**CAR 18:1 (entries 1 to 171 of 342)**

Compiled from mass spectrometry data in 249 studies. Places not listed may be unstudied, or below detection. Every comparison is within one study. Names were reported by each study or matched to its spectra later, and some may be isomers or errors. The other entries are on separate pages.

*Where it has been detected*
• blood plasma (Homo sapiens)	37 studies
• liver (Mus musculus)	19 studies
• blood serum (Homo sapiens)	18 studies
• blood serum (Mus musculus)	16 studies
• blood plasma (Mus musculus)	15 studies
• heart (Mus musculus)	8 studies
• feces (Homo sapiens)	7 studies
• blood plasma (Rattus norvegicus)	7 studies
• feces (Mus musculus)	6 studies
• cecal contents (Mus musculus)	6 studies
• lung (Mus musculus)	6 studies
• brain (Mus musculus)	5 studies
• skeletal muscle (Mus musculus)	5 studies
• kidney (Mus musculus)	4 studies
• bone marrow-derived macrophages (Mus musculus)	4 studies
• left ventricle (Homo sapiens)	3 studies
• bone marrow (Mus musculus)	3 studies
• CD8 T cells (Mus musculus)	3 studies
• cerebral cortex (Mus musculus)	3 studies
• blood serum (Rattus norvegicus)	3 studies
• liver (Rattus norvegicus)	3 studies
• feces (microbial community with Homo sapiens)	3 studies
• skeletal muscle (Bos taurus)	2 studies
• larva (Danio rerio)	2 studies
• head (Drosophila melanogaster)	2 studies
• breast cancer cell lines (Homo sapiens)	2 studies
• kidney cancer cell lines (Homo sapiens)	2 studies
• liver cancer cell lines (Homo sapiens)	2 studies
• prostate cancer cell lines (Homo sapiens)	2 studies
• subcutaneous adipose tissue (Homo sapiens)	2 studies
• visceral adipose tissue (Homo sapiens)	2 studies
• urine (Homo sapiens)	2 studies
• blood (Homo sapiens)	2 studies
• skeletal muscle (Homo sapiens)	2 studies
• liver (Homo sapiens)	2 studies
• cerebrospinal fluid (Homo sapiens)	2 studies
• A375 cells (Homo sapiens)	2 studies
• red blood cells (Homo sapiens)	2 studies
• ear skin (Mus musculus)	2 studies
• small intestine (Mus musculus)	2 studies
• soleus muscle (Mus musculus)	2 studies
• hypothalamus (Mus musculus)	2 studies
• small intestine contents (Mus musculus)	2 studies
• right ventricle (Ovis aries)	2 studies
• hippocampus (Rattus norvegicus)	2 studies
• right ventricle (Rattus norvegicus)	2 studies
• uterine flush (Bos taurus)	1 study
• blood serum (Bos taurus)	1 study
• embryo (Caenorhabditis elegans)	1 study
• duodenum (Canis lupus familiaris)	1 study
• ileum (Canis lupus familiaris)	1 study
• MDCK cells (Canis lupus familiaris)	1 study
• D17 cells (Canis lupus familiaris)	1 study
• Den-HSA cells (Canis lupus familiaris)	1 study
• skeletal muscle (Danio rerio)	1 study
• embryo (Danio rerio)	1 study
• autonomic ganglia cancer cell lines (Homo sapiens)	1 study
• biliary tract cancer cell lines (Homo sapiens)	1 study
• bone cancer cell lines (Homo sapiens)	1 study
• central nervous system cancer cell lines (Homo sapiens)	1 study
• endometrium cancer cell lines (Homo sapiens)	1 study
• haematopoietic and lymphoid cancer cell lines (Homo sapiens)	1 study
• large intestine cancer cell lines (Homo sapiens)	1 study
• lung cancer cell lines (Homo sapiens)	1 study
• esophagus cancer cell lines (Homo sapiens)	1 study
• ovary cancer cell lines (Homo sapiens)	1 study
• pancreas cancer cell lines (Homo sapiens)	1 study
• pleura cancer cell lines (Homo sapiens)	1 study
• skin cancer cell lines (Homo sapiens)	1 study
• soft tissue cancer cell lines (Homo sapiens)	1 study
• stomach cancer cell lines (Homo sapiens)	1 study
• upper aerodigestive tract cancer cell lines (Homo sapiens)	1 study
• urinary tract cancer cells (Homo sapiens)	1 study
• HEK293 cells (Homo sapiens)	1 study
• SKOV3IP1 cells (Homo sapiens)	1 study
• glioma neurospheres (Homo sapiens)	1 study
• bronchoalveolar lavage fluid (Homo sapiens)	1 study
• GSC 8-11 cells (Homo sapiens)	1 study
• muscle (Homo sapiens)	1 study
• AML cell lines (Homo sapiens)	1 study
• B-cell ALL cell lines (Homo sapiens)	1 study
• B-cell lymphoma cell lines (Homo sapiens)	1 study
• CML cell lines (Homo sapiens)	1 study
• Ewing sarcoma cell lines (Homo sapiens)	1 study
• T-cell ALL cell lines (Homo sapiens)	1 study
• T-cell lymphoma cell lines (Homo sapiens)	1 study
• bile duct cancer cell lines (Homo sapiens)	1 study
• chondrosarcoma cell lines (Homo sapiens)	1 study
• colorectal cancer cell lines (Homo sapiens)	1 study
• endometrial cancer cell lines (Homo sapiens)	1 study
• esophageal cancer cell lines (Homo sapiens)	1 study
• giant cell tumor cells (Homo sapiens)	1 study
• glioma cells (Homo sapiens)	1 study
• other leukemia cell lines (Homo sapiens)	1 study
• NSCLC cell lines (Homo sapiens)	1 study
• small cell lung cancer cells (Homo sapiens)	1 study
• Hodgkin lymphoma cell lines (Homo sapiens)	1 study
• medulloblastoma cell lines (Homo sapiens)	1 study
• melanoma cell lines (Homo sapiens)	1 study
• mesothelioma cell lines (Homo sapiens)	1 study
• multiple myeloma cells (Homo sapiens)	1 study
• neuroblastoma cell lines (Homo sapiens)	1 study
• osteosarcoma cell lines (Homo sapiens)	1 study
• ovarian cancer cell lines (Homo sapiens)	1 study
• pancreatic cancer cell lines (Homo sapiens)	1 study
• skin fibroblasts (Homo sapiens)	1 study
• K562 cells (Homo sapiens)	1 study
• blood serum (Homo sapiens with Plasmodium falciparum)	1 study
• dedifferentiated liposarcoma cells (Homo sapiens)	1 study
• fibroblasts (Homo sapiens)	1 study
• platelets (Homo sapiens)	1 study
• OVCAR-8 cells (Homo sapiens)	1 study
• NCI/ADR-RES cells (Homo sapiens)	1 study
• jejunum lumen (Homo sapiens)	1 study
• melanoma xenograft tumor (Homo sapiens with Mus musculus)	1 study
• induced pluripotent stem cells (Homo sapiens)	1 study
• pluripotent stem cells (Homo sapiens)	1 study
• definitive endoderm (Homo sapiens)	1 study
• anterior foregut endoderm (Homo sapiens)	1 study
• lung progenitor cells (Homo sapiens)	1 study
• HCT116 cells (Homo sapiens)	1 study
• HOG cells (Homo sapiens)	1 study
• bone (Homo sapiens)	1 study
• intestinal lumen (Homo sapiens)	1 study
• stool (Homo sapiens)	1 study
• superior frontal grey matter (Homo sapiens)	1 study
• superior frontal white matter (Homo sapiens)	1 study
• superior parietal grey matter (Homo sapiens)	1 study
• superior parietal white matter (Homo sapiens)	1 study
• neutrophils (Homo sapiens)	1 study
• thyroid (Homo sapiens)	1 study
• fallopian tube epithelial cells (Homo sapiens)	1 study
• ovarian cancer cells (Homo sapiens)	1 study
• hippocampus (Homo sapiens)	1 study
• BT-474 cells (Homo sapiens)	1 study
• CAL-120 cells (Homo sapiens)	1 study
• Hs 578T cells (Homo sapiens)	1 study
• MCF7 cells (Homo sapiens)	1 study
• articular chondrocytes (Homo sapiens)	1 study
• lung tumor (Homo sapiens)	1 study
• MIA PaCa-2 cells (Homo sapiens)	1 study
• A375-VR cells (Homo sapiens)	1 study
• temporal cortex (Brodmann area 38) (Homo sapiens)	1 study
• Hep3B cells (Homo sapiens)	1 study
• clear cell renal cell carcinoma (Homo sapiens)	1 study
• kidney (Homo sapiens)	1 study
• MDS-L cells (Homo sapiens)	1 study
• brain (Mesocricetus auratus)	1 study
• juvenile whole animal (Metacarcinus magister)	1 study
• adrenal gland (Mus musculus)	1 study
• brown adipose tissue (Mus musculus)	1 study
• eye (Mus musculus)	1 study
• testis (Mus musculus)	1 study
• white adipose tissue (Mus musculus)	1 study
• proximal small intestine (Mus musculus)	1 study
• distal small intestine (Mus musculus)	1 study
• gastric antrum (Mus musculus)	1 study
• gastric corpus (Mus musculus)	1 study
• quadriceps muscle (Mus musculus)	1 study
• nucleus accumbens (Mus musculus)	1 study
• epididymal adipose tissue (Mus musculus)	1 study
• blood (Mus musculus)	1 study
• soft tissue sarcoma (Mus musculus)	1 study
• blood plasma (Mus musculus with Plasmodium chabaudi)	1 study
• cerebellum (Mus musculus)	1 study
• hippocampus (Mus musculus)	1 study
• medulla (Mus musculus)	1 study
• midbrain (Mus musculus)	1 study
• olfactory bulb (Mus musculus)	1 study
• pons (Mus musculus)	1 study
• thalamus (Mus musculus)	1 study